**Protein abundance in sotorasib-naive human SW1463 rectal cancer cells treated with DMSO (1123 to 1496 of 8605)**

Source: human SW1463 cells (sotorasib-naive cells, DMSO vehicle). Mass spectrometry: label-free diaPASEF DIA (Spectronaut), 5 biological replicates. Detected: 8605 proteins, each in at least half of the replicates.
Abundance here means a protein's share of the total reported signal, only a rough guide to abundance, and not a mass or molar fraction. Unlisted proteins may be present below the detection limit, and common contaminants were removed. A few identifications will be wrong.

1123. DDX23 [Q9BUQ8]  0.017%
1124. MRPL45 [Q9BRJ2]  0.017%
1125. ARPC1B [O15143]  0.017%
1126. ZNF878 [C9JN71]  0.017%
1127. SNX3 [O60493]  0.017%
1128. RTCB [Q9Y3I0]  0.017%
1129. SLC2A1 [P11166]  0.017%
1130. PDLIM1 [O00151]  0.017%
1131. TPR [P12270]  0.017%
1132. DCTN2 [Q13561]  0.017%
1133. LAD1 [O00515]  0.017%
1134. CHD4 [A0A2R8Y521]  0.017%
1135. DLG1 [Q12959]  0.017%
1136. DBI [P07108]  0.017%
1137. ZNF706 [Q9Y5V0]  0.017%
1138. CKMT2 [P17540]  0.017%
1139. EPS8L3 [Q8TE67]  0.017%
1140. GNAS [Q5JWF2]  0.017%
1141. PSMF1 [Q92530]  0.017%
1142. NDUFB10 [O96000]  0.017%
1143. MRPL37 [Q9BZE1]  0.017%
1144. PCNP [Q8WW12]  0.017%
1145. TRIM16 [O95361]  0.017%
1146. TSN [Q15631]  0.017%
1147. TPP1 [O14773]  0.017%
1148. TTLL12 [Q14166]  0.017%
1149. IPO9 [Q96P70]  0.017%
1150. NUDT5 [Q9UKK9]  0.017%
1151. ADSL [P30566]  0.017%
1152. UBR4 [Q5T4S7]  0.017%
1153. SRC [P12931]  0.017%
1154. LSM6 [P62312]  0.017%
1155. NOP58 [Q9Y2X3]  0.016%
1156. TOP2B [Q02880]  0.016%
1157. ACO1 [P21399]  0.016%
1158. SMC3 [Q9UQE7]  0.016%
1159. CDH17 [Q12864]  0.016%
1160. ATP6V1B2 [P21281]  0.016%
1161. TIA1 [P31483]  0.016%
1162. CANT1 [Q8WVQ1]  0.016%
1163. FDFT1 [P37268]  0.016%
1164. MRPS34 [P82930]  0.016%
1165. NUP210 [Q8TEM1]  0.016%
1166. ZFPL1 [O95159]  0.016%
1167. EIF3K [Q9UBQ5]  0.016%
1168. TUBB6 [Q9BUF5]  0.016%
1169. ANXA11 [P50995]  0.016%
1170. GMPPA [Q96IJ6]  0.016%
1171. SACM1L [Q9NTJ5]  0.016%
1172. PPID [Q08752]  0.016%
1173. HNRNPUL1 [Q9BUJ2]  0.016%
1174. WDR77 [Q9BQA1]  0.016%
1175. IVD [P26440]  0.016%
1176. PSME3 [P61289]  0.016%
1177. FKBP1A [P62942]  0.016%
1178. NUDCD1 [Q96RS6]  0.016%
1179. GNL3 [Q9BVP2]  0.016%
1180. MVD [P53602]  0.016%
1181. TJP2 [Q9UDY2]  0.016%
1182. UBE2V1 [Q13404]  0.016%
1183. AP1M1 [Q9BXS5]  0.016%
1184. ACSL1 [P33121]  0.016%
1185. NDUFS2 [O75306]  0.016%
1186. SMC4 [Q9NTJ3]  0.016%
1187. AK1 [P00568]  0.016%
1188. MRPL19 [P49406]  0.016%
1189. OGA [O60502]  0.016%
1190. AP2B1 [P63010]  0.016%
1191. ARGLU1 [Q9NWB6]  0.016%
1192. SRP9 [P49458]  0.016%
1193. TES [Q9UGI8]  0.016%
1194. H1-3 [P16402]  0.016%
1195. PPIF [P30405]  0.016%
1196. HEATR1 [Q9H583]  0.016%
1197. ERH [P84090]  0.016%
1198. GPHN [Q9NQX3]  0.016%
1199. SF1 [Q15637]  0.016%
1200. TM9SF3 [Q9HD45]  0.016%
1201. SRP54 [P61011]  0.016%
1202. CIAPIN1 [Q6FI81]  0.016%
1203. CMAS [Q8NFW8]  0.016%
1204. MRPL15 [Q9P015]  0.016%
1205. PSMD7 [P51665]  0.016%
1206. KPNA4 [O00629]  0.016%
1207. LACTB2 [Q53H82]  0.016%
1208. PLPBP [O94903]  0.016%
1209. FKBP11 [Q9NYL4]  0.016%
1210. DNMT1 [P26358]  0.016%
1211. STXBP4 [Q6ZWJ1]  0.016%
1212. SF3A1 [Q15459]  0.016%
1213. DHX30 [Q7L2E3]  0.016%
1214. SARNP [F8VZQ9]  0.016%
1215. RBM47 [A0AV96]  0.015%
1216. NAA15 [Q9BXJ9]  0.015%
1217. VPS26A [O75436]  0.015%
1218. DARS2 [Q6PI48]  0.015%
1219. STT3B [Q8TCJ2]  0.015%
1220. EPHB3 [P54753]  0.015%
1221. PMM2 [O15305]  0.015%
1222. VAPB [O95292]  0.015%
1223. NUP155 [O75694]  0.015%
1224. SRRM2 [Q9UQ35]  0.015%
1225. KPNA3 [O00505]  0.015%
1226. MANF [P55145]  0.015%
1227. THOC2 [Q8NI27]  0.015%
1228. VTA1 [Q9NP79]  0.015%
1229. EMC1 [Q8N766]  0.015%
1230. THRAP3 [Q9Y2W1]  0.015%
1231. FUCA1 [P04066]  0.015%
1232. SLIRP [Q9GZT3]  0.015%
1233. RER1 [O15258]  0.015%
1234. FKBP3 [Q00688]  0.015%
1235. MAPK1 [P28482]  0.015%
1236. PTPN6 [P29350]  0.015%
1237. DRG1 [Q9Y295]  0.015%
1238. MYL9 [P24844]  0.015%
1239. CARM1 [Q86X55]  0.015%
1240. TOMM7 [Q9P0U1]  0.015%
1241. MRPL11 [Q9Y3B7]  0.015%
1242. FDXR [A0A0A0MSZ4]  0.015%
1243. CHCHD3 [Q9NX63]  0.015%
1244. GSDMD [P57764]  0.015%
1245. NCLN [Q969V3]  0.015%
1246. TMX1 [Q9H3N1]  0.015%
1247. HMGB3 [O15347]  0.015%
1248. VAPA [Q9P0L0]  0.015%
1249. PAK2 [Q13177]  0.015%
1250. CPT2 [P23786]  0.015%
1251. PDCD11 [Q14690]  0.015%
1252. AP1B1 [Q10567]  0.015%
1253. HCFC1 [P51610]  0.015%
1254. EMG1 [Q92979]  0.015%
1255. AFG3L2 [Q9Y4W6]  0.015%
1256. YWHAH [Q04917]  0.015%
1257. PYCARD [Q9ULZ3]  0.015%
1258. XRN2 [Q9H0D6]  0.015%
1259. MBNL1 [Q9NR56]  0.015%
1260. HSPB1 [P04792]  0.015%
1261. ACAA1 [P09110]  0.015%
1262. DNAJC11 [Q9NVH1]  0.015%
1263. UBE2D2 [P62837]  0.015%
1264. YWHAQ [P27348]  0.015%
1265. AK4 [P27144]  0.015%
1266. KYAT3 [Q6YP21]  0.015%
1267. PC [P11498]  0.015%
1268. CDH1 [P12830]  0.015%
1269. AP1G1 [O43747]  0.015%
1270. PDAP1 [Q13442]  0.015%
1271. ABCF3 [Q9NUQ8]  0.015%
1272. AK2 [P54819]  0.015%
1273. FKBP9 [O95302]  0.015%
1274. GFAP [K7EPI4]  0.015%
1275. TMEM97 [Q5BJF2]  0.015%
1276. CTSZ [Q9UBR2]  0.015%
1277. HDAC2 [Q92769]  0.015%
1278. RPL36A [P83881]  0.015%
1279. HNRNPUL2 [Q1KMD3]  0.015%
1280. CTPS1 [P17812]  0.015%
1281. NDUFV1 [P49821]  0.015%
1282. CELF1 [G5EA30]  0.015%
1283. CKAP5 [Q14008]  0.015%
1284. H1-0 [P07305]  0.015%
1285. UBE2I [P63279]  0.015%
1286. MRPL58 [Q14197]  0.015%
1287. QDPR [P09417]  0.014%
1288. DDX6 [P26196]  0.014%
1289. RBX1 [P62877]  0.014%
1290. RRM1 [P23921]  0.014%
1291. MYO1A [Q9UBC5]  0.014%
1292. RMDN1 [Q96DB5]  0.014%
1293. SEC23IP [Q9Y6Y8]  0.014%
1294. PSMD12 [O00232]  0.014%
1295. MSH2 [P43246]  0.014%
1296. MAP4 [A0A804HKE7]  0.014%
1297. MRPL17 [Q9NRX2]  0.014%
1298. SEC63 [Q9UGP8]  0.014%
1299. LSM5 [Q9Y4Y9]  0.014%
1300. MRPS27 [A0A8Q3WL16]  0.014%
1301. MRPL1 [Q9BYD6]  0.014%
1302. ABHD10 [Q9NUJ1]  0.014%
1303. ARHGEF16 [Q5VV41]  0.014%
1304. DDX18 [Q9NVP1]  0.014%
1305. GPS1 [Q13098]  0.014%
1306. POLR2C [P19387]  0.014%
1307. GRK2 [P25098]  0.014%
1308. DPM1 [O60762]  0.014%
1309. NUP98 [P52948]  0.014%
1310. AMPD2 [Q01433]  0.014%
1311. MYO1B [O43795]  0.014%
1312. LYPLA2 [O95372]  0.014%
1313. BRIX1 [Q8TDN6]  0.014%
1314. TMSB4X [P62328]  0.014%
1315. TLN2 [Q9Y4G6]  0.014%
1316. COX6B1 [P14854]  0.014%
1317. RPS6KA3 [P51812]  0.014%
1318. RFC4 [P35249]  0.014%
1319. VPS36 [Q86VN1]  0.014%
1320. RPA1 [P27694]  0.014%
1321. MYO6 [A0A1Y0BRN3]  0.014%
1322. DTYMK [P23919]  0.014%
1323. DTD1 [Q8TEA8]  0.014%
1324. GATD3 [P0DPI2]  0.014%
1325. TATDN1 [Q6P1N9]  0.014%
1326. TRMT6 [Q9UJA5]  0.014%
1327. THYN1 [Q9P016]  0.014%
1328. ARSL [P51690]  0.014%
1329. ATP6V1C1 [P21283]  0.014%
1330. ZC3H15 [Q8WU90]  0.014%
1331. TMX2 [Q9Y320]  0.014%
1332. DNAJC8 [O75937]  0.014%
1333. SPTLC2 [O15270]  0.014%
1334. GPD1 [P21695]  0.014%
1335. ATXN2L [Q8WWM7]  0.014%
1336. QTRT1 [Q9BXR0]  0.014%
1337. CNN3 [Q15417]  0.014%
1338. SMS [P52788]  0.014%
1339. THOP1 [P52888]  0.014%
1340. LRRK1 [Q38SD2]  0.014%
1341. PELP1 [Q8IZL8]  0.014%
1342. ITPA [Q9BY32]  0.014%
1343. PYCR2 [Q96C36]  0.014%
1344. CAB39 [Q9Y376]  0.014%
1345. PKN2 [Q16513]  0.014%
1346. CLPX [O76031]  0.014%
1347. SCFD1 [Q8WVM8]  0.014%
1348. CLYBL [Q8N0X4]  0.014%
1349. VPS13C [Q709C8]  0.014%
1350. EDF1 [O60869]  0.014%
1351. YARS2 [Q9Y2Z4]  0.014%
1352. ACOT11 [Q8WXI4]  0.014%
1353. PCMT1 [P22061]  0.014%
1354. HMBS [P08397]  0.014%
1355. UQCRQ [O14949]  0.014%
1356. TUBA1C [Q9BQE3]  0.014%
1357. CCAR1 [Q8IX12]  0.014%
1358. IMPDH1 [P20839]  0.014%
1359. DDX49 [Q9Y6V7]  0.014%
1360. LUC7L2 [Q9Y383]  0.014%
1361. DDX19A [Q9NUU7]  0.014%
1362. CZIB [Q9NWV4]  0.014%
1363. LCOR [Q96JN0]  0.014%
1364. CTSA [P10619]  0.014%
1365. DNPEP [Q9ULA0]  0.014%
1366. GTF2A2 [P52657]  0.014%
1367. PLS3 [P13797]  0.014%
1368. GRB2 [P62993]  0.014%
1369. MYG1 [Q9HB07]  0.014%
1370. NUP133 [Q8WUM0]  0.014%
1371. CCDC12 [Q8WUD4]  0.014%
1372. VAT1 [Q99536]  0.014%
1373. MYO18A [Q92614]  0.014%
1374. SEPTIN11 [Q9NVA2]  0.013%
1375. NUP205 [Q92621]  0.013%
1376. MRPL47 [Q9HD33]  0.013%
1377. RNASEH2C [Q8TDP1]  0.013%
1378. CEL [P19835]  0.013%
1379. RTRAF [Q9Y224]  0.013%
1380. SEL1L [Q9UBV2]  0.013%
1381. ITGB1 [P05556]  0.013%
1382. BLVRB [P30043]  0.013%
1383. RBM4B [Q9BQ04]  0.013%
1384. ERGIC1 [Q969X5]  0.013%
1385. SLC25A22 [Q9H936]  0.013%
1386. RANBP2 [P49792]  0.013%
1387. DDX47 [Q9H0S4]  0.013%
1388. RSU1 [Q15404]  0.013%
1389. RAB21 [Q9UL25]  0.013%
1390. ECPAS [Q5VYK3]  0.013%
1391. PRKAG1 [P54619]  0.013%
1392. DAZAP1 [Q96EP5]  0.013%
1393. YBX3 [P16989]  0.013%
1394. ZNF326 [Q5BKZ1]  0.013%
1395. MAPK13 [O15264]  0.013%
1396. MGME1 [Q9BQP7]  0.013%
1397. HMGCL [P35914]  0.013%
1398. ATP13A1 [Q9HD20]  0.013%
1399. EPB41L1 [Q9H4G0]  0.013%
1400. TOP2A [P11388]  0.013%
1401. SNX5 [Q9Y5X3]  0.013%
1402. VPS25 [Q9BRG1]  0.013%
1403. MRPS31 [Q92665]  0.013%
1404. RHOG [P84095]  0.013%
1405. PRMT7 [Q9NVM4]  0.013%
1406. ESRP1 [Q6NXG1]  0.013%
1407. CTSC [P53634]  0.013%
1408. DSTN [P60981]  0.013%
1409. GLB1 [P16278]  0.013%
1410. LARS2 [Q15031]  0.013%
1411. CARS2 [Q9HA77]  0.013%
1412. RAB5A [P20339]  0.013%
1413. CMC1 [Q7Z7K0]  0.013%
1414. SERPINB8 [P50452]  0.013%
1415. MRPL21 [Q7Z2W9]  0.013%
1416. PTCD3 [Q96EY7]  0.013%
1417. MAGOHB [Q96A72]  0.013%
1418. PTBP3 [O95758]  0.013%
1419. POLR1C [O15160]  0.013%
1420. PABPN1 [Q86U42]  0.013%
1421. EIF3M [Q7L2H7]  0.013%
1422. AGPS [O00116]  0.013%
1423. AP2A2 [O94973]  0.013%
1424. METTL1 [Q9UBP6]  0.013%
1425. OTUB1 [Q96FW1]  0.013%
1426. SMARCA1 [P28370]  0.013%
1427. RBM25 [P49756]  0.013%
1428. DNAJC9 [Q8WXX5]  0.013%
1429. CDK1 [P06493]  0.013%
1430. MTFP1 [Q9UDX5]  0.013%
1431. MAGT1 [Q9H0U3]  0.013%
1432. EHHADH [Q08426]  0.013%
1433. OPA1 [O60313]  0.013%
1434. EIF3J [O75822]  0.013%
1435. SPTLC1 [O15269]  0.013%
1436. HMGCS2 [P54868]  0.013%
1437. CDC42BPA [Q5VT25]  0.013%
1438. AIP [O00170]  0.013%
1439. ERLIN2 [O94905]  0.013%
1440. SDHB [P21912]  0.013%
1441. URM1 [Q9BTM9]  0.013%
1442. HSD17B11 [Q8NBQ5]  0.013%
1443. PSMG1 [O95456]  0.013%
1444. RAE1 [P78406]  0.013%
1445. DHRS7 [Q9Y394]  0.013%
1446. SAFB [Q15424]  0.013%
1447. DNAJB1 [P25685]  0.013%
1448. SQOR [Q9Y6N5]  0.013%
1449. EIF2B3 [Q9NR50]  0.013%
1450. EBP [Q15125]  0.013%
1451. COX14 [Q96I36]  0.013%
1452. MRTO4 [Q9UKD2]  0.013%
1453. LRBA [A0A494C1L5]  0.013%
1454. SUMO2 [P61956]  0.013%
1455. DYNC1LI1 [Q9Y6G9]  0.013%
1456. MRPL4 [Q9BYD3]  0.013%
1457. RPS6 [P62753]  0.013%
1458. SRSF5 [Q13243]  0.013%
1459. ESYT2 [H7BXI1]  0.013%
1460. UCHL5 [Q5LJA5]  0.013%
1461. NT5DC3 [Q86UY8]  0.013%
1462. EBNA1BP2 [Q99848]  0.013%
1463. IDH3B [O43837]  0.013%
1464. FLNA [P21333]  0.013%
1465. GPD1L [Q8N335]  0.013%
1466. FLII [Q13045]  0.013%
1467. PFAS [O15067]  0.013%
1468. SMC2 [O95347]  0.013%
1469. STAT1 [P42224]  0.013%
1470. DDI2 [Q5TDH0]  0.013%
1471. CAPRIN1 [Q14444]  0.013%
1472. GNPDA2 [Q8TDQ7]  0.013%
1473. MSH6 [P52701]  0.013%
1474. EPHX1 [P07099]  0.012%
1475. PDXDC1 [Q6P996]  0.012%
1476. GMPPB [Q9Y5P6]  0.012%
1477. TCOF1 [E7ETY2]  0.012%
1478. PDHX [O00330]  0.012%
1479. NEDD8 [Q15843]  0.012%
1480. NUP93 [Q8N1F7]  0.012%
1481. CALU [O43852]  0.012%
1482. SLC52A2 [Q9HAB3]  0.012%
1483. SUPV3L1 [Q8IYB8]  0.012%
1484. DIAPH1 [O60610]  0.012%
1485. GEMIN5 [Q8TEQ6]  0.012%
1486. SUPT5H [O00267]  0.012%
1487. DHRS11 [Q6UWP2]  0.012%
1488. NDUFA10 [O95299]  0.012%
1489. DCPS [Q96C86]  0.012%
1490. PSMD5 [Q16401]  0.012%
1491. MRPS22 [P82650]  0.012%
1492. EPHB1 [P54762]  0.012%
1493. LSM8 [O95777]  0.012%
1494. NIPSNAP1 [Q9BPW8]  0.012%
1495. SRSF11 [Q05519]  0.012%
1496. NDUFAF3 [Q9BU61]  0.012%